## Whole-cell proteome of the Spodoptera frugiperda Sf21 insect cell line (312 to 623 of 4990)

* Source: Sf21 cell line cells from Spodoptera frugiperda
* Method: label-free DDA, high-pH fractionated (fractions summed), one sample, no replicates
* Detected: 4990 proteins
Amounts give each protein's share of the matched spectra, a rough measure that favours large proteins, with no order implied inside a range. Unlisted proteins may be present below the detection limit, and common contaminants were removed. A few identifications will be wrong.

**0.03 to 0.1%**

| Gene | Name |
| --- | --- |
| A0A097F6V5 | cGMP-dependent protein kinase |
| A0A2L1K0W3 | N-like protein |
| A0A5Q0TYY8 | Dedicator of cytokinesis protein 7 |
| A0A5Q0TYZ7 | Multidrug resistance-associated protein 4-like protein |
| LOC118261721 | Protein furry isoform X1 |
| LOC118262141 | Endoplasmin |
| LOC118262297 | Mitochondrial-processing peptidase subunit alpha |
| LOC118262319 | YTH domain-containing family protein 3 isoform X1 |
| LOC118262348 | ATP-binding cassette sub-family F member 1 |
| LOC118262377 | Probable ATP-dependent RNA helicase DDX23 |
| LOC118262385 | Bystin |
| LOC118262389 | Protein arginine N-methyltransferase |
| LOC118262409 | Extended synaptotagmin-1 isoform X1 |
| LOC118262435 | 60S acidic ribosomal protein P0 |
| LOC118262505 | Phytanoyl-CoA dioxygenase domain-containing protein 1 |
| LOC118262701 | E3 ubiquitin-protein ligase |
| LOC118262775 | Exocyst complex component 2 |
| LOC118263057 | Glycine--tRNA ligase |
| LOC118263145 | ubiquitinyl hydrolase 1 |
| LOC118263278 | Cysteine--tRNA ligase, cytoplasmic |
| LOC118263292 | Atypical kinase COQ8B, mitochondrial isoform X1 |
| LOC118263305 | THO complex subunit 2 |
| LOC118263327 | Protein disulfide-isomerase A5 isoform X1 |
| LOC118263360 | Triosephosphate isomerase |
| LOC118263371 | Ubiquitin-protein ligase E3A |
| LOC118263629 | Heat shock protein 75 kDa, mitochondrial |
| LOC118263692 | T-complex protein 1 subunit beta |
| LOC118264038 | Klaroid protein |
| LOC118264048 | (E3-independent) E2 ubiquitin-conjugating enzyme isoform X1 |
| LOC118264084 | Rho GDP-dissociation inhibitor 3 |
| LOC118264099 | Prostaglandin reductase 1 |
| LOC118264159 | Paraplegin |
| LOC118264177 | Splicing factor U2AF subunit |
| LOC118264413 | Transducin beta-like protein 3 |
| LOC118264488 | Eukaryotic translation initiation factor 3 subunit B |
| LOC118264521 | Fanconi anemia group I protein homolog isoform X1 |
| LOC118264560 | 6-phosphogluconate dehydrogenase, decarboxylating |
| LOC118264598 | 26S proteasome non-ATPase regulatory subunit 12 |
| LOC118264804 | BAG domain-containing protein Samui isoform X2 |
| LOC118264942 | 3-oxoacyl-[acyl-carrier-protein] reductase FabG |
| LOC118265050 | Stress-induced-phosphoprotein 1 |
| LOC118265191 | Flotillin-1 isoform X1 |
| LOC118265212 | SFRICE_002609 |
| LOC118265337 | A-kinase anchor protein 200 |
| LOC118265653 | Pentatricopeptide repeat-containing protein 2, mitochondrial-like |
| LOC118265656 | Peroxisomal multifunctional enzyme type 2 |
| LOC118265658 | Ras-related protein Rab-2A |
| LOC118265727 | Cleavage and polyadenylation specificity factor 73 |
| LOC118265770 | Transmembrane protein 214 |
| LOC118265809 | Titin isoform X2 |
| LOC118265944 | D-aspartate oxidase isoform X3 |
| LOC118265962 | RNA-binding protein spenito |
| LOC118266172 | Actin-related protein 3 |
| LOC118266314 | cAMP-dependent protein kinase type II regulatory subunit |
| LOC118266656 | NADPH--cytochrome P450 reductase |
| LOC118266689 | DNA-directed RNA polymerase subunit beta |
| LOC118266838 | Mediator of DNA damage checkpoint protein 1 |
| LOC118266870 | Pescadillo homolog |
| LOC118266947 | Annexin |
| LOC118267033 | Pre-mRNA-processing factor 19 |
| LOC118267401 | RNA helicase |
| LOC118267414 | Transient receptor potential cation channel protein painless |
| LOC118267530 | Proteasome subunit alpha type |
| LOC118267598 | Nuclear pore complex protein Nup153 |
| LOC118267786 | Sortilin-related receptor |
| LOC118267800 | 26S proteasome non-ATPase regulatory subunit 8 |
| LOC118268110 | Calcium-binding mitochondrial carrier protein Aralar1 isoform X1 |
| LOC118268202 | small monomeric GTPase |
| LOC118268319 | Intermembrane lipid transfer protein Vps13 |
| LOC118268330 | Peptidyl-prolyl cis-trans isomerase |
| LOC118268445 | Ribosomal protein S14 |
| LOC118268583 | BCL2-associated athanogene 6 |
| LOC118268601 | Moesin/ezrin/radixin homolog 1 |
| LOC118268963 | von Willebrand factor A domain-containing protein 8 |
| LOC118269058 | 6-phosphofructo-2-kinase/fructose-2, 6-bisphosphatase isoform X1 |
| LOC118269064 | Complement component 1 Q subcomponent-binding protein, mitochondrial isoform X1 |
| LOC118269071 | Interferon-inducible double-stranded RNA-dependent protein kinase activator A homolog isoform X1 |
| LOC118269578 | Malic enzyme |
| LOC118269664 | RING finger protein 17 |
| LOC118269710 | Glucosidase 2 subunit beta |
| LOC118269912 | Pyruvate dehydrogenase E1 component subunit beta |
| LOC118269983 | RNA-binding protein FXR1 isoform X1 |
| LOC118270217 | Nucleolar protein 14 homolog |
| LOC118270277 | Serine/arginine repetitive matrix protein 2 |
| LOC118270288 | Dedicator of cytokinesis protein 1 isoform X1 |
| LOC118270365 | Transcription factor BTF3 |
| LOC118270400 | protein O-GlcNAcase |
| LOC118270423 | DNA-directed RNA polymerase subunit beta |
| LOC118270623 | Tripeptidyl-peptidase 2 |
| LOC118270753 | Huntingtin |
| LOC118270951 | Host cell factor 1 |
| LOC118271145 | E3 ubiquitin-protein ligase |
| LOC118271154 | Pyruvate dehydrogenase E1 component subunit alpha |
| LOC118271233 | Myotubularin-related protein 5 isoform X1 |
| LOC118271247 | SFRICE_001244 |
| LOC118271258 | Replication factor C subunit 2 |
| LOC118271583 | Serine/threonine-protein phosphatase |
| LOC118271607 | phosphoglucomutase (alpha-D-glucose-1,6-bisphosphate-dependent) |
| LOC118271654 | Elongation factor 1-beta' |
| LOC118271672 | Sterol carrier protein 2 |
| LOC118271678 | Disks large homolog 5 isoform X1 |
| LOC118271809 | 2-hydroxyacyl-CoA lyase |
| LOC118271814 | Probable ATP-dependent RNA helicase DDX46 |
| LOC118271845 | Glyoxylate reductase/hydroxypyruvate reductase |
| LOC118272002 | Uncharacterized protein LOC118272002 |
| LOC118272184 | X-ray repair cross-complementing protein 5 |
| LOC118272318 | ATP synthase subunit d, mitochondrial |
| LOC118272343 | RNA helicase |
| LOC118272354 | Nucleolar protein 11 |
| LOC118272375 | protein ELYS |
| LOC118272480 | L-lactate dehydrogenase |
| LOC118272495 | DNA topoisomerase 2 |
| LOC118272792 | Purine nucleoside phosphorylase |
| LOC118272930 | ubiquitinyl hydrolase 1 |
| LOC118273145 | Laminin subunit alpha-2 isoform X1 |
| LOC118273461 | 26S proteasome non-ATPase regulatory subunit 7 |
| LOC118273541 | La protein homolog |
| LOC118273545 | Histone deacetylase 6 isoform X1 |
| LOC118273550 | Tyrosine-protein phosphatase non-receptor type 23 |
| LOC118273610 | Aspartate aminotransferase |
| LOC118273613 | Regulator of nonsense transcripts 2 |
| LOC118273647 | long-chain-fatty-acid--CoA ligase |
| LOC118273682 | Alanine--tRNA ligase |
| LOC118273703 | Rho-associated protein kinase let-502 |
| LOC118273714 | Transcription elongation factor |
| LOC118273718 | Myosin-VIIa isoform X1 |
| LOC118273729 | DNA topoisomerase I |
| LOC118273826 | Histone deacetylase |
| LOC118273986 | RNA helicase |
| LOC118273997 | Nuclear cap-binding protein subunit 1 |
| LOC118274406 | 40S ribosomal protein S15 |
| LOC118274461 | SFRICE_015952 |
| LOC118274520 | Rabankyrin-5 |
| LOC118274552 | Malate dehydrogenase |
| LOC118274584 | Myosin regulatory light chain sqh |
| LOC118274672 | Asparagine--tRNA ligase, cytoplasmic |
| LOC118274687 | Apoptosis-inducing factor 3 |
| LOC118274719 | Citron rho-interacting kinase isoform X1 |
| LOC118274883 | Condensin complex subunit 3 isoform X1 |
| LOC118274890 | Protein D2 isoform X1 |
| LOC118274906 | Fatty acid-binding protein, muscle |
| LOC118275207 | Cyclin-dependent kinase 1 |
| LOC118275288 | Claspin |
| LOC118275325 | Unc-112-related protein isoform X2 |
| LOC118275336 | Adenylosuccinate synthetase |
| LOC118275389 | Ras-related protein ORAB-1 |
| LOC118275397 | rRNA biogenesis protein RRP5 |
| LOC118275461 | Hemolin |
| LOC118275615 | Helicase SKI2W isoform X1 |
| LOC118275632 | DNA polymerase epsilon catalytic subunit |
| LOC118275698 | DNA-directed RNA polymerase subunit |
| LOC118275707 | Sodium/potassium-transporting ATPase subunit alpha |
| LOC118275759 | protein disulfide-isomerase |
| LOC118275760 | Adipocyte plasma membrane-associated protein Hemomucin-like |
| LOC118275814 | Electron transfer flavoprotein subunit beta |
| LOC118275815 | RNA helicase aquarius |
| LOC118275858 | polyribonucleotide nucleotidyltransferase |
| LOC118275876 | Protein phosphatase 1B |
| LOC118275878 | Neurochondrin homolog |
| LOC118275903 | Signal recognition particle 54 kDa protein |
| LOC118275941 | Tubulin gamma chain |
| LOC118275954 | COP9 signalosome complex subunit 2 |
| LOC118276141 | WD repeat-containing protein 36 |
| LOC118276208 | Oligomycin sensitivity conferral protein |
| LOC118276253 | RNA polymerase-associated protein CTR9 homolog |
| LOC118276261 | Mitochondrial proton/calcium exchanger protein |
| LOC118276445 | acetyl-CoA C-acetyltransferase |
| LOC118276635 | Thioredoxin |
| LOC118276642 | Uncharacterized protein LOC118276642 |
| LOC118276647 | Coatomer subunit delta |
| LOC118276679 | Thyroid receptor-interacting protein 11-like isoform X1 |
| LOC118276712 | Heterogeneous nuclear ribonucleoprotein U-like protein 1 isoform X1 |
| LOC118276713 | Uncharacterized protein LOC118276713 |
| LOC118276831 | Uncharacterized protein LOC118276831 isoform X1 |
| LOC118277106 | RNA helicase |
| LOC118277122 | KH domain-containing, RNA-binding, signal transduction-associated protein 2 isoform X1 |
| LOC118277511 | UDP-glucose 4-epimerase |
| LOC118277556 | Probable aminopeptidase NPEPL1 isoform X1 |
| LOC118277574 | Nodal modulator 1 |
| LOC118277583 | non-specific serine/threonine protein kinase |
| LOC118277747 | Sister chromatid cohesion protein PDS5 homolog B isoform X1 |
| LOC118277781 | Synapse-associated protein of 47 kDa isoform X1 |
| LOC118277790 | transketolase |
| LOC118277804 | Actin-interacting protein 1 |
| LOC118277900 | LOW QUALITY PROTEIN: uncharacterized protein LOC118277900 |
| LOC118277936 | Trithorax group protein osa isoform X1 |
| LOC118277965 | NOC3-like protein |
| LOC118278112 | 40S ribosomal protein S27 |
| LOC118278135 | Protein Pixie |
| LOC118278285 | SWI/SNF complex subunit SMARCC2 isoform X1 |
| LOC118278456 | Protein argonaute-1 |
| LOC118278488 | Uncharacterized protein LOC118278488 isoform X1 |
| LOC118278532 | Complex I assembly factor ACAD9, mitochondrial |
| LOC118278536 | Peptidyl-prolyl cis-trans isomerase |
| LOC118278555 | Serine/threonine-protein kinase 10 isoform X1 |
| LOC118278603 | Proteasome subunit alpha type |
| LOC118278802 | Interleukin enhancer-binding factor 2 homolog |
| LOC118278859 | U4/U6 small nuclear ribonucleoprotein Prp4 |
| LOC118279178 | Proteasome subunit alpha type |
| LOC118279562 | Probable elongation factor 1-delta isoform X1 |
| LOC118279610 | Serrate RNA effector molecule homolog |
| LOC118279619 | Paired amphipathic helix protein Sin3b |
| LOC118279629 | Unconventional myosin-Va isoform X1 |
| LOC118279653 | LIM zinc-binding domain-containing Nebulette isoform X1 |
| LOC118279685 | Cullin-1 |
| LOC118279867 | Methionine--tRNA ligase, cytoplasmic |
| LOC118280467 | 26S proteasome non-ATPase regulatory subunit 13 |
| LOC118280471 | Acetyl-CoA carboxylase isoform X1 |
| LOC118280699 | Mitochondrial import receptor subunit TOM40 homolog 1 |
| LOC118280960 | SFRICE_014130 |
| LOC118281000 | Protein transport protein Sec24A |
| LOC118281110 | Cytoplasmic aconitate hydratase |
| LOC118281114 | 60S ribosomal protein L4 |
| LOC118281268 | Cytoplasmic FMR1-interacting protein |
| LOC118281570 | Eukaryotic translation initiation factor 3 subunit K |
| LOC118281726 | Transcription initiation factor TFIID subunit 1 |
| LOC118281732 | Chromodomain Y-like protein |
| LOC118281754 | DNA mismatch repair protein Msh2 |
| LOC118281880 | Proteasome subunit beta |
| LOC118282058 | Caprin homolog |
| LOC118282261 | pseudouridylate synthase 7 homolog |
| LOC118282267 | Kalirin isoform X1 |
| LOC126910638 | Mini-chromosome maintenance complex-binding protein |
| LOC126911471 | Chromodomain-helicase-DNA-binding protein 1 |
| LOC126912176 | Importin subunit alpha |
| LOC126912202 | Ankyrin repeat and MYND domain-containing protein 2 |
| LOC126912239 | Dynactin subunit 1 |
| LOC126912562 | tuberin-like |
| LOC126912747 | E3 ubiquitin-protein ligase listerin |
| LOC126913064 | Tyrosine--tRNA ligase |
| R4L884 | Alpha 1,6-fucosyltransferase |
| RAN | GTP-binding nuclear protein |
| RpS13 | Small ribosomal subunit protein uS15 |
| RpS17 | Small ribosomal subunit protein eS17 |
| RpS23 | Small ribosomal subunit protein uS12 |
| RpS24 | Small ribosomal subunit protein eS24 |
| RpS7 | Small ribosomal subunit protein eS7 |
| SFRICE004566.2 | Heat shock protein |
| SFRICE010198.2 | 10 kDa heat shock protein, mitochondrial |
| SFRICE022535.2 | Heat shock protein |
| SFRICE_000112 | SFRICE_000112 |
| SFRICE_000375 | NADH-ubiquinone oxidoreductase 75 kDa subunit, mitochondrial |
| SFRICE_000403 | Glutamate--cysteine ligase |
| SFRICE_000483 | SFRICE_000483 |
| SFRICE_000716 | Regulatory protein zeste |
| SFRICE_000837 | SFRICE_000837 |
| SFRICE_000980 | Arp2/3 complex 34 kDa subunit |
| SFRICE_000994 | thioredoxin-disulfide reductase (NADPH) |
| SFRICE_001170 | SFRICE_001170 |
| SFRICE_001181 | Enoyl-[acyl-carrier-protein] reductase, mitochondrial |
| SFRICE_001315 | SFRICE_001315 |
| SFRICE_001316 | ER membrane protein complex subunit 1 |
| SFRICE_001397 | Ribosome biogenesis protein BRX1 homolog |
| SFRICE_001796 | Bifunctional purine biosynthesis protein ATIC |
| SFRICE_001936 | SFRICE_001936 |
| SFRICE_002305 | [histone H3]-trimethyl-L-lysine(4) demethylase |
| SFRICE_002860 | Tubulin-specific chaperone D |
| SFRICE_003505 | SFRICE_003505 |
| SFRICE_003559 | SFRICE_003559 |
| SFRICE_003678 | DNA polymerase |
| SFRICE_003904 | SFRICE_003904 |
| SFRICE_004377 | Casein kinase II subunit beta |
| SFRICE_004398 | E2 ubiquitin-conjugating enzyme |
| SFRICE_004825 | SFRICE_004825 |
| SFRICE_005562 | SFRICE_005562 |
| SFRICE_006993 | dihydropyrimidinase |
| SFRICE_007005 | SFRICE_007005 |
| SFRICE_007152 | Structural maintenance of chromosomes protein |
| SFRICE_007217 | SFRICE_007217 |
| SFRICE_007767 | SFRICE_007767 |
| SFRICE_007769 | SFRICE_007769 |
| SFRICE_007831 | DNA repair and recombination protein RAD54-like |
| SFRICE_007934 | Asparagine synthetase [glutamine-hydrolyzing] |
| SFRICE_008127 | SFRICE_008127 |
| SFRICE_008279 | SFRICE_008279 |
| SFRICE_008868 | SFRICE_008868 |
| SFRICE_009048 | Small ribosomal subunit protein eS21 |
| SFRICE_009896 | SFRICE_009896 |
| SFRICE_009943 | SFRICE_009943 |
| SFRICE_010156 | SFRICE_010156 |
| SFRICE_010396 | Coronin |
| SFRICE_010559 | DNA polymerase |
| SFRICE_010681 | SFRICE_010681 |
| SFRICE_011331 | SFRICE_011331 |
| SFRICE_012074 | type I protein arginine methyltransferase |
| SFRICE_012483 | ATP-dependent RNA helicase |
| SFRICE_012829 | SFRICE_012829 |
| SFRICE_013166 | Tryptophan--tRNA ligase, cytoplasmic |
| SFRICE_013992 | E3 UFM1-protein ligase 1 homolog |
| SFRICE_014920 | Tubulin beta chain |
| SFRICE_015756 | Eukaryotic translation initiation factor 4 gamma 2 |
| SFRICE_017182 | Zinc phosphodiesterase ELAC protein 2 |
| SFRICE_017596 | Dolichyl-diphosphooligosaccharide--protein glycosyltransferase subunit 2 |
| SFRICE_017943 | SFRICE_017943 |
| SFRICE_018160 | SFRICE_018160 |
| SFRICE_018314 | Small ribosomal subunit protein uS17 |
| SFRICE_018770 | SFRICE_018770 |
| SFRICE_019115 | Isocitrate dehydrogenase |
| SFRICE_019626 | SFRICE_019626 |
| SFRICE_020526 | SFRICE_020526 |
| SFRICE_020830 | SFRICE_020830 |
| SFRICE_022340 | Ribosomal protein L19 |
| SFRICE_023375 | SFRICE_023375 |
| SFRICE_024636 | Septin |
| SFRICE_026183 | S-formylglutathione hydrolase |
| SFRICE_026223 | SOSS complex subunit A homolog |
| SFRICE_029395 | SFRICE_029395 |
| SFRICE_029942 | Annexin |
| SFRICE_030106 | Nucleolar GTP-binding protein 2 |
| SFRICE_035941 | SFRICE_035941 |
| SFRICE_040026 | SFRICE_040026 |
| SFRICE_041663 | S-(hydroxymethyl)glutathione dehydrogenase |